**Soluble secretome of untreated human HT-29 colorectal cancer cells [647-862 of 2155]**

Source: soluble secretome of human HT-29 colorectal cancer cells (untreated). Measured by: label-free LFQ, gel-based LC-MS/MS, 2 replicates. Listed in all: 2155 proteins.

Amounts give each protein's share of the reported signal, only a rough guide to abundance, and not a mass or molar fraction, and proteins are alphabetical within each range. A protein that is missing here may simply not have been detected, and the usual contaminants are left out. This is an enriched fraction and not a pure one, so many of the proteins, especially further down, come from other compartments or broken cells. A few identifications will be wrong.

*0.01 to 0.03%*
gene	protein_id	known_location
ACO1	P21399	cytoplasm and cytosol
ACP1	P24666	cytoplasm
ACTL6A/ACTL6B	O96019	nucleus
ACY1	Q03154	cytoplasm
ADAM17	P78536	cell membrane
AGL	P35573	cytoplasm
ANXA1	P04083	nucleus and cytoplasm
ANXA4	P09525	zymogen granule membrane
ANXA5	P08758	
AP1B1	Q10567	Golgi and cytoplasmic vesicle
AP2A1	O95782	cell membrane and membrane
APRT	P07741	cytoplasm
ASAH1	Q13510	lysosome and secreted
BOLA2	Q9H3K6	cytoplasm and nucleus
BSG	P35613	melanosome and cell membrane
BTF3	P20290	cytoplasm and nucleus
BUB3	O43684	nucleus and chromosome
CAB39	Q9Y376	cytoplasm
CAD	P27708	cytoplasm and nucleus
CAT	P04040	peroxisome
CDC42/RHOJ/RHOQ	P60953	cell membrane and cytoplasm
CEACAM1/CEACAM8	P13688	cell membrane and lateral cell membrane
CHID1	Q9BWS9	secreted and lysosome
CHORDC1	Q9UHD1	
CLDN3/CLDN9/CLDN6	O15551	cell junction and tight junction
CLTA	P09496	cytoplasmic vesicle membrane and membrane
COPB1	P53618	cytoplasm and Golgi
COPE	O14579	cytoplasm and Golgi
COPS4	Q9BT78	cytoplasm and nucleus
CRKL	P46109	
CST1	P01037	secreted
CTNNB1	P35222	cytoplasm and nucleus
CTSS	P25774	lysosome and secreted
CTSV/CTSL3P/CTSK	O60911	lysosome
CUL1	Q13616	
CXCL10	P02778	secreted
DAZAP1	Q96EP5	cytoplasm and nucleus
DCUN1D1	Q96GG9	nucleus and cytoplasm
DDAH2	O95865	cytoplasm and mitochondrion
DDX6	P26196	cytoplasm and p-body
DENR	O43583	cytoplasm
DHX15	O43143	nucleus and nucleolus
DNAJC3	Q13217	endoplasmic reticulum
DNPEP	Q9ULA0	cytoplasm
DTYMK	P23919	
DYNLL2	Q96FJ2	cytoplasm and cytoskeleton
ECH1	Q13011	mitochondrion and peroxisome
ECI1	P42126	mitochondrion
ECM1	Q16610	secreted and extracellular space
EEA1	Q15075	cytoplasm and early endosome membrane
EFNA5	P52803	cell membrane and membrane
EFTUD2	Q15029	nucleus
EIF3A	Q14152	cytoplasm
EIF3C/EIF3CL	Q99613	cytoplasm
EIF3K	Q9UBQ5	nucleus and cytoplasm
EIF3L	Q9Y262	cytoplasm
EIF3M	Q7L2H7	cytoplasm
EIF4E/EIF4E1B	P06730	cytoplasm and p-body
EIF4G1	Q04637	cytoplasm and nucleus
EML2	O95834	cytoplasm and cytoskeleton
EML4	Q9HC35	cytoplasm and cytoskeleton
EPPK1	P58107	cytoplasm and cytoskeleton
ERH	P84090	nucleus
ERP44	Q9BS26	endoplasmic reticulum
EXT1/EXTL1	Q16394	Golgi and endoplasmic reticulum
FCGBP	Q9Y6R7	secreted
FEN1	P39748	nucleus and nucleolus
FH	P07954	mitochondrion and cytoplasm
GALM	Q96C23	cytoplasm
GART	P22102	
GCLC	P48506	
GMPS	P49915	cytoplasm and cytosol
GNPNAT1	Q96EK6	Golgi and endosome membrane
GOLM1	Q8NBJ4	Golgi
GPC4/GPC6	O75487	cell membrane and secreted
GSPT1/GSPT2	P15170	
GSTK1	Q9Y2Q3	peroxisome
GUSB	P08236	lysosome
HMGCS1	Q01581	cytoplasm
HNRNPDL	O14979	nucleus and cytoplasm
HNRNPUL1	Q9BUJ2	nucleus
HSPA13	P48723	microsome and endoplasmic reticulum
IFNL3	Q8IZI9	secreted
IGF2R	P11717	Golgi and endosome membrane
IMPA1	P29218	cytoplasm
IMPDH2	P12268	cytoplasm and nucleus
IPO7	O95373	cytoplasm and nucleus
ITGB4	P16144	cell membrane and cell junction
JAG1	P78504	membrane and cell membrane
KHDRBS1/KHDRBS2	Q07666	nucleus and cytoplasm
KIF5B/KIF5A	P33176	cytoplasm and cytoskeleton
LAMA3	Q16787	secreted and extracellular space
LAMC2	Q13753	secreted and extracellular space
LAP3	P28838	cytoplasm
LGALS1	P09382	secreted and extracellular space
LIPG	Q9Y5X9	secreted
LMNB2	Q03252	nucleus
LRRC59	Q96AG4	microsome membrane and endoplasmic reticulum
MANF	P55145	secreted and endoplasmic reticulum
MAP4	P27816	cytoplasm and cytoskeleton
MAPK1/MAPK4	P28482	cytoplasm and cytoskeleton
MCM2	P49736	nucleus and chromosome
MIA	Q16674	secreted
MTHFD1	P11586	cytoplasm
MYG1	Q9HB07	nucleus and nucleoplasm
MYL12A/MYL12B/MYL9	P19105	
MYO6	Q9UM54	Golgi and nucleus
NACA	Q13765	cytoplasm and nucleus
NANS	Q9NR45	
NECTIN1	Q15223	cell membrane and cell junction
NPNT	Q6UXI9	secreted and extracellular space
PCNP	Q8WW12	nucleus
PDCD10	Q9BUL8	cytoplasm and Golgi
PDXK	O00764	cytoplasm and cytosol
PGP	A6NDG6	
PI3	P19957	secreted
PITHD1	Q9GZP4	cytoplasm
PITPNB	P48739	Golgi and endoplasmic reticulum
PLAUR	Q03405	cell membrane and cell projection
PLOD2	O00469	rough endoplasmic reticulum membrane
PMM2	O15305	cytoplasm
PPIH	O43447	nucleus and cytoplasm
PPIL1	Q9Y3C6	nucleus
PSMB8	P28062	cytoplasm and nucleus
PSMC2	P35998	cytoplasm
PSMD13	Q9UNM6	
PSMD3	O43242	
PSMD5	Q16401	
PTGR1	Q14914	cytoplasm
PTMA	P06454	nucleus
QARS1	P47897	cytoplasm and cytosol
RAB2A	P61019	endoplasmic reticulum and melanosome
RAB6A	P20340	Golgi and cytoplasmic vesicle
RAP1B/RAP1BL	P61224	cell membrane and cytoplasm
RAP2B	P61225	recycling endosome membrane
RBM8A	Q9Y5S9	nucleus and cytoplasm
RCC1	P18754	nucleus and chromosome
RCN1	Q15293	endoplasmic reticulum
RDX	P35241	cell membrane and cytoplasm
RPL11	P62913	nucleus and nucleolus
RPL5	P46777	cytoplasm and nucleus
RPLP2/RPLP1	P05387	
RPS15A	P62244	cytoplasm and nucleus
RPS21	P63220	cytoplasm and cytosol
RPS7	P62081	cytoplasm and cytoskeleton
RPS8	P62241	cytoplasm and membrane
SBDS	Q9Y3A5	cytoplasm and nucleus
SEC23B	Q15437	cytoplasmic vesicle and copii-coated vesicle membrane
SEPHS1	P49903	cell membrane and nucleus
SEPTIN11	Q9NVA2	cytoplasm and cytoskeleton
SF3A1	Q15459	nucleus
SMC1A	Q14683	nucleus and chromosome
SMC3	Q9UQE7	nucleus and chromosome
SMS	P52788	
SNX12	Q9UMY4	membrane
SPINT2	O43291	cell membrane and cytoplasm
SRP14	P37108	cytoplasm
SRSF3	P84103	nucleus and cytoplasm
SSBP1	Q04837	mitochondrion
TATDN1	Q6P1N9	nucleus
TBCB	Q99426	cytoplasm and cytoskeleton
TCN2	P20062	secreted
TES	Q9UGI8	cytoplasm and cell junction
THOP1	P52888	cytoplasm
TPD52L2	O43399	
TPM1	P09493	cytoplasm and cytoskeleton
TWF2	Q6IBS0	cytoplasm and cytoskeleton
TWSG1	Q9GZX9	secreted
U2AF2	P26368	nucleus
UBE2D2/UBE2D4	P62837	
USO1/DENND4C	O60763	cytoplasm and cytosol
USP5	P45974	cytoplasm and stress granule
VARS1	P26640	
VEGFA	P15692	cytoplasm and nucleus
VPS26A	O75436	cytoplasm and endosome membrane
VSIG2	Q96IQ7	membrane

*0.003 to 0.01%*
symbol	accession	known_location
AGA	P20933	lysosome
ANXA3	P12429	
ARHGDIB	P52566	cytoplasm and cytosol
CD63	P08962	cell membrane and lysosome
CRIP2	P52943	
CTSL	P07711	lysosome and apical cell membrane
CUL4B	Q13620	cytoplasm and nucleus
DCTPP1	Q9H773	mitochondrion and nucleus
ELOB	Q15370	nucleus
FGFR4	P22455	cell membrane and endosome
FKBP2	P26885	endoplasmic reticulum
GFUS	Q13630	
HEBP2	Q9Y5Z4	cytoplasm and mitochondrion
IDI1/IDI2	Q13907	peroxisome
ISOC1	Q96CN7	
ITGB1	P05556	cell membrane and cell projection
MACROH2A1	O75367	nucleus and chromosome
MCTS1	Q9ULC4	cytoplasm
MTPN	P58546	cytoplasm and nucleus
MYO18A	Q92614	Golgi and cytoplasm
NAGLU	P54802	lysosome
NELL2	Q99435	secreted
NT5DC1	Q5TFE4	
OAF	Q86UD1	
PFAS	O15067	cytoplasm
RAB5C	P51148	cell membrane and early endosome membrane
RPIA	P49247	
RPRD1B	Q9NQG5	nucleus
RPS3A	P61247	cytoplasm and nucleus
RPS9	P46781	cytoplasm and nucleus
SARNP	P82979	nucleus
SRP9	P49458	cytoplasm
TCEA1	P23193	nucleus
TIAL1	Q01085	nucleus and cytoplasm
TMOD3/TMOD1	Q9NYL9	cytoplasm and cytoskeleton
TNFRSF21	O75509	cell membrane
TOLLIP	Q9H0E2	cytoplasm and endosome
TOR1B	O14657	endoplasmic reticulum and nucleus
UPF1	Q92900	cytoplasm and p-body
YKT6	O15498	cytoplasm and cytosol